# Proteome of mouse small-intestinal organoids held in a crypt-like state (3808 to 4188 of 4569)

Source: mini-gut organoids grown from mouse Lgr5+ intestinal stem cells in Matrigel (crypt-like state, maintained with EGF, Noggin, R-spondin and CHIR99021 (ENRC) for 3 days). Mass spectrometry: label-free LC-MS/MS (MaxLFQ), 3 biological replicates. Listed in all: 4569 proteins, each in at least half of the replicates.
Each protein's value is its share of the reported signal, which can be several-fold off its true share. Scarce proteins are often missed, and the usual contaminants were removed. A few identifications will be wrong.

* Drap1 [Q9D6N5]	5.6 ppm
* Sec14l2 [Q99J08]	5.6 ppm
* Cog3 [Q8CI04]	5.5 ppm
* Ube2g2 [P60605]	5.5 ppm
* Ccdc88c [Q6VGS5]	5.5 ppm
* Tmem176b [Q9R1Q6]	5.5 ppm
* Steep1 [Q8VDP2]	5.5 ppm
* Git1 [Q68FF6]	5.5 ppm
* Dusp3 [Q9D7X3]	5.5 ppm
* Csnk1g1/Csnk1g2 [Q8BTH8]	5.5 ppm
* Polr3b [P59470]	5.5 ppm
* Atp9a [O70228]	5.5 ppm
* Ccnb1 [P24860]	5.5 ppm
* Gpalpp1 [Q69ZC8]	5.5 ppm
* Fnta [Q61239]	5.5 ppm
* Yif1a [Q91XB7]	5.5 ppm
* Rictor [Q6QI06]	5.5 ppm
* Fam20b [Q8VCS3]	5.4 ppm
* Lage3 [Q9CR70]	5.4 ppm
* Slc25a32 [Q8BMG8]	5.4 ppm
* Anapc4 [Q91W96]	5.4 ppm
* Mta3 [Q924K8]	5.4 ppm
* Tmem19 [Q91W52]	5.4 ppm
* Tigar [Q8BZA9]	5.4 ppm
* Nfyc [P70353]	5.4 ppm
* Mark3/Mark1 [Q03141]	5.4 ppm
* Parg [O88622]	5.3 ppm
* Gtf3c2 [Q8BL74]	5.3 ppm
* Wls [Q6DID7]	5.3 ppm
* Wnk2 [Q3UH66]	5.3 ppm
* Rp2 [Q9EPK2]	5.3 ppm
* Fam91a1 [Q3UVG3]	5.3 ppm
* Zfand6 [Q9DCH6]	5.3 ppm
* Dffa [O54786]	5.3 ppm
* Inpp1 [P49442]	5.3 ppm
* Cd2bp2 [Q9CWK3]	5.3 ppm
* Cog6 [Q8R3I3]	5.3 ppm
* Bco2 [Q99NF1]	5.3 ppm
* Hpdl [Q8K248]	5.2 ppm
* Gnl3l [Q6PGG6]	5.2 ppm
* Gatb [Q99JT1]	5.2 ppm
* Pcsk9 [Q80W65]	5.2 ppm
* Mtfp1 [Q9CRB8]	5.2 ppm
* Kdm3b [Q6ZPY7]	5.2 ppm
* Kpna6 [O35345]	5.2 ppm
* Dnmt3a [O88508]	5.2 ppm
* Tab1 [Q8CF89]	5.2 ppm
* Ifi35 [Q9D8C4]	5.2 ppm
* Atp8a1 [P70704]	5.2 ppm
* Stx18 [Q8VDS8]	5.2 ppm
* Lamb3 [Q61087]	5.2 ppm
* Galnt6 [Q8C7U7]	5.2 ppm
* Ngef [Q8CHT1]	5.2 ppm
* Fadd [Q61160]	5.1 ppm
* Nudt7 [Q99P30]	5.1 ppm
* Aagab [Q8R2R3]	5.1 ppm
* Spart [Q8R1X6]	5.1 ppm
* Yap1 [P46938]	5.1 ppm
* Fnbp4 [Q6ZQ03]	5.1 ppm
* Zc3h13 [E9Q784]	5.1 ppm
* Galnt12 [Q8BGT9]	5.1 ppm
* Dnm1 [P39053]	5.1 ppm
* Rprd2 [Q6NXI6]	5.1 ppm
* Selenoo [Q9DBC0]	5.1 ppm
* Nqo2 [Q9JI75]	5.1 ppm
* Ube2s [Q921J4]	5 ppm
* Fcf1 [Q9CTH6]	5 ppm
* Strn3 [Q9ERG2]	5 ppm
* Psmg2 [Q9EST4]	5 ppm
* Cnn2 [Q08093]	5 ppm, detected in 2 of 3
* Fsaf1 [Q8CIL4]	5 ppm
* Gatd1 [Q8BFQ8]	5 ppm
* Cars2 [Q8BYM8]	5 ppm
* Timm10b [Q9WV96]	5 ppm
* Cpq [Q9WVJ3]	5 ppm
* Rwdd4 [Q9CPR1]	5 ppm
* Afg1l [Q3V384]	5 ppm
* Rab3gap2 [Q8BMG7]	5 ppm
* Mtf2 [Q02395]	5 ppm
* Naip1 [Q9QWK5]	5 ppm
* Kdm3a [Q6PCM1]	5 ppm
* Gprin3 [Q8BWS5]	5 ppm
* Znf687 [Q9D2D7]	5 ppm
* Hmmr [Q00547]	4.9 ppm
* Cfb [P04186]	4.9 ppm
* Rprd1a [Q8VDS4]	4.9 ppm
* Foxp1 [P58462]	4.9 ppm
* Dctn5 [Q9QZB9]	4.9 ppm
* Cck [P09240]	4.8 ppm
* Cenpa [O35216]	4.8 ppm
* Gpkow [Q56A08]	4.8 ppm
* Fdft1 [P53798]	4.8 ppm
* Agpat3 [Q9D517]	4.8 ppm
* Stard5 [Q9EPQ7]	4.8 ppm
* Prorsd1 [Q9D820]	4.8 ppm
* Polr2d [Q9D7M8]	4.8 ppm
* Rmc1 [Q8VC42]	4.8 ppm
* Tmem102 [Q3UPR7]	4.8 ppm
* Galnt2 [Q6PB93]	4.8 ppm
* Vps37b [Q8R0J7]	4.8 ppm
* Txndc9 [Q9CQ79]	4.8 ppm
* Rcc1l [Q9CYF5]	4.8 ppm
* Tmprss4 [Q8VCA5]	4.7 ppm
* Srfbp1 [Q9CZ91]	4.7 ppm
* Ccdc90b [Q8C3X2]	4.7 ppm
* Fntb [Q8K2I1]	4.7 ppm
* Atxn3 [Q9CVD2]	4.7 ppm
* Ccnt1 [Q9QWV9]	4.7 ppm
* Ints10 [Q8K2A7]	4.7 ppm
* Ezh2 [Q61188]	4.7 ppm
* Cetn2/Cetn1 [Q9R1K9]	4.7 ppm
* Gemin7 [Q9CWY4]	4.7 ppm
* Ints12 [Q9D168]	4.7 ppm
* Cep250 [Q60952]	4.7 ppm
* Rabl6 [Q5U3K5]	4.6 ppm
* Shoc2 [O88520]	4.6 ppm
* Arhgap12 [Q8C0D4]	4.6 ppm
* Syvn1 [Q9DBY1]	4.6 ppm
* Get4 [Q9D1H7]	4.6 ppm
* Rpp25l [Q99JH1]	4.6 ppm
* Zfand5 [O88878]	4.6 ppm
* Man2b2 [O54782]	4.6 ppm
* Sorl1 [O88307]	4.6 ppm
* Commd4 [Q9CQ02]	4.6 ppm
* Smad3 [Q8BUN5]	4.6 ppm
* Eif4g3 [Q80XI3]	4.6 ppm
* Dapk2 [Q8VDF3]	4.6 ppm
* Ric8a [Q3TIR3]	4.6 ppm
* Spryd7 [Q3TFQ1]	4.6 ppm
* Pex1 [Q5BL07]	4.6 ppm
* Cybrd1 [Q925G2]	4.6 ppm
* Bacc1 [Q9DCT6]	4.6 ppm
* Nck1 [Q99M51]	4.6 ppm
* Nrm [Q8VC65]	4.6 ppm
* Epb41l4b [Q9JMC8]	4.6 ppm
* Pggt1b [Q8BUY9]	4.5 ppm
* Erbb3 [Q61526]	4.5 ppm
* Spats2 [Q8K1N4]	4.5 ppm
* Pals1 [Q9JLB2]	4.5 ppm
* Mlh1 [Q9JK91]	4.5 ppm
* Inpp5b [Q8K337]	4.5 ppm
* Bin1 [O08539]	4.5 ppm
* Oasl1 [Q8VI94]	4.5 ppm
* Dlgap4 [B1AZP2]	4.5 ppm
* Edem3 [Q2HXL6]	4.5 ppm
* Rbbp6 [P97868]	4.4 ppm
* Dnaaf5 [B9EJR8]	4.4 ppm
* Ttc1 [Q91Z38]	4.4 ppm
* Akr1c18/Akr1c21/Akr1c6 [Q8K023]	4.4 ppm
* Aifm2 [Q8BUE4]	4.4 ppm
* Q9D937 – Uncharacterized protein C11orf98 homolog	4.4 ppm
* Tdp2 [Q9JJX7]	4.4 ppm
* Mtg1 [Q8R2R6]	4.4 ppm
* Dip2b [Q3UH60]	4.4 ppm
* Gpt [Q8QZR5]	4.4 ppm
* Pdx1 [P52946]	4.4 ppm
* Plpp6 [Q9D4F2]	4.4 ppm
* Nt5c3b [Q3UFY7]	4.4 ppm
* Auh [Q9JLZ3]	4.4 ppm
* Abcg2 [Q7TMS5]	4.4 ppm
* Prap1 [Q80XD8]	4.4 ppm
* Elf1 [Q60775]	4.4 ppm
* Bid [P70444]	4.4 ppm
* Rnaset2b/Rnaset2a [C0HKG6]	4.4 ppm
* Nedd1 [P33215]	4.4 ppm
* Nudt16 [Q6P3D0]	4.4 ppm
* Fhip1b [Q3U2I3]	4.4 ppm
* Kcnk1 [O08581]	4.4 ppm
* Nrap [Q80XB4]	4.4 ppm
* Actbl2 [Q8BFZ3]	4.4 ppm
* Rnaseh2a [Q9CWY8]	4.4 ppm
* Arid2 [E9Q7E2]	4.4 ppm
* Fto [Q8BGW1]	4.3 ppm
* Jmjd6 [Q9ERI5]	4.3 ppm
* Fmo4 [Q8VHG0]	4.3 ppm
* Sap30 [O88574]	4.3 ppm
* Chmp3 [Q9CQ10]	4.3 ppm
* Ibtk [Q6ZPR6]	4.3 ppm
* Agrn [A2ASQ1]	4.3 ppm
* Cnpy4 [Q8BQ47]	4.3 ppm
* Acp2 [P24638]	4.3 ppm
* Bche [Q03311]	4.3 ppm
* Ugt2b17 [P17717]	4.3 ppm
* Washc2 [Q6PGL7]	4.3 ppm
* Mtus1 [Q5HZI1]	4.3 ppm
* Ranbp10 [Q6VN19]	4.3 ppm
* Kif3a [P28741]	4.2 ppm
* Ndufaf5 [A2APY7]	4.2 ppm
* Trappc4 [Q9ES56]	4.2 ppm
* Aurka [P97477]	4.2 ppm
* Dennd10 [Q9D8N2]	4.2 ppm
* Tbc1d8b [A3KGB4]	4.2 ppm
* Pdp1 [Q3UV70]	4.2 ppm
* Med23 [Q80YQ2]	4.2 ppm
* Zdbf2 [Q5SS00]	4.2 ppm
* Sdc4 [O35988]	4.2 ppm
* Guf1 [Q8C3X4]	4.2 ppm
* Itga1 [Q3V3R4]	4.2 ppm
* Dnaaf10 [Q8BGF3]	4.2 ppm
* Erlec1 [Q8VEH8]	4.2 ppm
* Rbmx2 [Q8R0F5]	4.2 ppm
* Slc26a2 [Q62273]	4.1 ppm
* Stk38l [Q7TSE6]	4.1 ppm
* Rybp [Q8CCI5]	4.1 ppm
* Sp3 [O70494]	4.1 ppm
* Surf2 [P09926]	4.1 ppm
* Kcnq1 [P97414]	4.1 ppm
* Wdr70 [Q3TWF6]	4.1 ppm
* Ei24 [Q61070]	4.1 ppm
* Flad1 [Q8R123]	4.1 ppm
* Psmg3 [Q9CZH3]	4.1 ppm
* Cdk12 [Q14AX6]	4.1 ppm
* Taf6 [Q62311]	4.1 ppm
* Tmc4 [Q7TQ65]	4.1 ppm
* Lmbrd2 [Q8C561]	4.1 ppm
* Arrdc1 [Q99KN1]	4.1 ppm
* Tpk1 [Q9R0M5]	4.1 ppm
* Ankzf1 [Q80UU1]	4 ppm
* Mmaa [Q8C7H1]	4 ppm
* Taf9/Taf9b [Q8VI33]	4 ppm
* Eif2ak2 [Q03963]	4 ppm
* Ctps2 [P70303]	4 ppm
* Arhgef10l [A2AWP8]	4 ppm
* Nudt9 [Q8BVU5]	4 ppm
* Vma22 [Q8VE99]	4 ppm
* Fmc1 [Q9CR13]	4 ppm
* Minpp1 [Q9Z2L6]	4 ppm
* Gmpr2 [Q99L27]	4 ppm
* Pip4k2c [Q91XU3]	4 ppm
* Tbce [Q8CIV8]	4 ppm
* Stk25 [Q9Z2W1]	4 ppm
* Trim16 [Q99PP9]	4 ppm
* Arih2 [Q9Z1K6]	3.9 ppm
* Tbc1d5 [Q80XQ2]	3.9 ppm
* Q9D7E4 – UPF0449 protein C19orf25 homolog	3.9 ppm
* Efnb1 [P52795]	3.9 ppm
* Ctdspl2 [Q8BG15]	3.9 ppm
* Csad [Q9DBE0]	3.9 ppm
* F3 [P20352]	3.9 ppm
* Map2k6 [P70236]	3.9 ppm
* Hsd3b3/Hsd3b6 [P26150]	3.9 ppm, detected in 2 of 3
* St3gal4 [Q91Y74]	3.9 ppm
* Tor1a [Q9ER39]	3.9 ppm
* Thnsl2 [Q80W22]	3.9 ppm
* Tep1 [P97499]	3.9 ppm
* Rabggtb [P53612]	3.9 ppm
* Abcb6 [Q9DC29]	3.9 ppm
* Insr [P15208]	3.9 ppm
* Cirbp [P60824]	3.9 ppm
* Cnot10 [Q8BH15]	3.9 ppm
* Gtf2h4 [O70422]	3.9 ppm
* Uqcc2 [Q9CQY6]	3.9 ppm
* Vps4a [Q8VEJ9]	3.8 ppm
* Lipa [Q9Z0M5]	3.8 ppm
* Ubac2 [Q8R1K1]	3.8 ppm
* Q80WR5 – UPF0688 protein C1orf174 homolog	3.8 ppm
* Ncaph2 [Q8BSP2]	3.8 ppm
* Trappc1 [Q5NCF2]	3.8 ppm
* Nhsl1 [Q8CAF4]	3.8 ppm
* Nosip [Q9D6T0]	3.8 ppm
* Cgas [Q8C6L5]	3.8 ppm
* Pdk2 [Q9JK42]	3.8 ppm
* Brd7 [O88665]	3.8 ppm
* Dpp7 [Q9ET22]	3.8 ppm
* Ankle2 [Q6P1H6]	3.8 ppm
* Inppl1 [Q6P549]	3.8 ppm
* Gripap1 [Q8VD04]	3.8 ppm
* Sh3glb2 [Q8R3V5]	3.8 ppm
* Elp4 [Q9ER73]	3.8 ppm
* Chrac1 [Q9JKP8]	3.8 ppm
* Elmo1 [Q8BPU7]	3.8 ppm
* Gopc [Q8BH60]	3.7 ppm
* Afap1l1 [Q8BZI0]	3.7 ppm
* Lmbrd1 [Q8K0B2]	3.7 ppm
* Tom1l2 [Q5SRX1]	3.7 ppm
* Stard3nl [Q9DCI3]	3.7 ppm
* Cyp2c37 [P56654]	3.7 ppm
* Rab17 [P35292]	3.7 ppm
* Fpgs [P48760]	3.7 ppm
* Cobl [Q5NBX1]	3.7 ppm
* Lrch1 [P62046]	3.7 ppm
* Foxred1 [Q3TQB2]	3.7 ppm
* Tmx4 [Q8C0L0]	3.7 ppm
* Gramd2b [Q6PEM6]	3.7 ppm
* Lipt1 [Q8VCM4]	3.7 ppm
* Dnajc25 [A2ALW5]	3.7 ppm
* Fyttd1 [Q91Z49]	3.7 ppm
* Fn1 [P11276]	3.6 ppm
* Glipr2 [Q9CYL5]	3.6 ppm
* Wdr6 [Q99ME2]	3.6 ppm
* Pi4k2b [Q8CBQ5]	3.6 ppm
* Ngly1 [Q9JI78]	3.6 ppm
* Pi4ka [E9Q3L2]	3.6 ppm
* Lyplal1 [Q3UFF7]	3.6 ppm
* Zbtb8os [Q505B7]	3.6 ppm
* Pars2 [Q8CFI5]	3.6 ppm
* Dock5 [B2RY04]	3.6 ppm
* Sdcbp2 [Q99JZ0]	3.6 ppm
* Znf143/Znf76 [O70230]	3.6 ppm
* Dram2 [Q9CR48]	3.6 ppm
* Sqstm1 [Q64337]	3.6 ppm
* Appl2 [Q8K3G9]	3.6 ppm
* Patl1 [Q3TC46]	3.6 ppm
* Stim2 [P83093]	3.6 ppm
* Naa20 [P61600]	3.6 ppm
* Ppp2r2d [Q925E7]	3.6 ppm
* Stam2 [O88811]	3.5 ppm
* Dph1 [Q5NCQ5]	3.5 ppm
* Dop1b [Q3UHQ6]	3.5 ppm
* Syf2 [Q9D198]	3.5 ppm
* Slc30a5 [Q8R4H9]	3.5 ppm
* Ndrg2 [Q9QYG0]	3.5 ppm
* Tbc1d22a [Q8R5A6]	3.5 ppm
* Prorp [Q8JZY4]	3.5 ppm
* Eipr1 [Q8K0G5]	3.5 ppm
* Eef2k [O08796]	3.5 ppm
* Bad [Q61337]	3.5 ppm
* Usp48 [Q3V0C5]	3.5 ppm
* Rtkn [Q8C6B2]	3.5 ppm
* Med17 [Q8VCD5]	3.5 ppm
* Dtx3l [Q3UIR3]	3.5 ppm
* Ubp1 [Q811S7]	3.5 ppm
* Phf14 [Q9D4H9]	3.5 ppm
* Ube2e1/Ube2e2/Ube2e3 [P52482]	3.4 ppm
* Slc7a7 [Q9Z1K8]	3.4 ppm
* Shc1 [P98083]	3.4 ppm
* Relch [Q148V7]	3.4 ppm
* Bin3 [Q9JI08]	3.4 ppm
* Hdac6 [Q9Z2V5]	3.4 ppm
* Nadsyn1 [Q711T7]	3.4 ppm
* Rsrc2 [A2RTL5]	3.4 ppm
* Vnn1 [Q9Z0K8]	3.4 ppm
* Tspan31/Tspan13 [Q9CQ88]	3.4 ppm
* Slc35f6 [Q8VE96]	3.4 ppm
* Ncdn [Q9Z0E0]	3.4 ppm
* Mbnl2 [Q8C181]	3.4 ppm
* Smyd3 [Q9CWR2]	3.4 ppm
* Mtm1 [Q9Z2C5]	3.4 ppm
* Cdc42bpg [Q80UW5]	3.3 ppm
* Serpinh1 [P19324]	3.3 ppm
* Abhd16a [Q9Z1Q2]	3.3 ppm
* Mcm3ap [Q9WUU9]	3.3 ppm
* Ascc2 [Q91WR3]	3.3 ppm
* Neu1 [O35657]	3.3 ppm
* Pank3 [Q8R2W9]	3.3 ppm
* Taok1 [Q5F2E8]	3.3 ppm
* Ppfibp1 [Q8C8U0]	3.3 ppm
* Wnk1/Wnk4 [P83741]	3.3 ppm
* Npc1 [O35604]	3.3 ppm
* Muc4 [Q8JZM8]	3.3 ppm
* Vsig1 [Q9D2J4]	3.3 ppm
* Morf4l2 [Q9R0Q4]	3.3 ppm
* Rab24 [P35290]	3.3 ppm
* Zng1 [Q8VEH6]	3.3 ppm
* Mtres1 [Q9CQF4]	3.3 ppm
* Slc27a2 [O35488]	3.3 ppm
* Rab43 [Q8CG50]	3.2 ppm
* Gga1 [Q8R0H9]	3.2 ppm
* Hectd1 [Q69ZR2]	3.2 ppm
* Galt [Q03249]	3.2 ppm
* Bud13 [Q8R149]	3.2 ppm
* Ces1e [Q64176]	3.2 ppm
* Rbm5 [Q91YE7]	3.2 ppm
* Znf593 [Q9DB42]	3.2 ppm
* Ube2j1 [Q9JJZ4]	3.2 ppm
* Gtpbp3 [Q923K4]	3.2 ppm
* Chek2 [Q9Z265]	3.2 ppm
* Pip4p1 [Q3TWL2]	3.2 ppm
* Plod2 [Q9R0B9]	3.2 ppm
* A1cf [Q5YD48]	3.2 ppm
* Q8R3Y5 – Uncharacterized protein C19orf47 homolog	3.2 ppm
* Rab4a [P56371]	3.2 ppm
* Ube2h [P62257]	3.1 ppm
* Arnt [P53762]	3.1 ppm
* Brd3 [Q8K2F0]	3.1 ppm
* Pigu [Q8K358]	3.1 ppm
* Lmf1 [Q3U3R4]	3.1 ppm
* Pank4 [Q80YV4]	3.1 ppm
* Txndc15 [Q6P6J9]	3.1 ppm
* Nsun5 [Q8K4F6]	3.1 ppm
* Usp8 [Q80U87]	3.1 ppm